== Uncharacterized protein (MGAL_10B011962), Mytilus galloprovincialis ==

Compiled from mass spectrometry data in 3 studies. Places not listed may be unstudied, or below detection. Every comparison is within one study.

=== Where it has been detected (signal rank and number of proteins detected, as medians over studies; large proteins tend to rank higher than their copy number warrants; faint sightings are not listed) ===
oocytes  #730 of 2700 (1 study)
hemocytes  #650 of 1100 (1 study)
gill  #2200 of 3600 (1 study)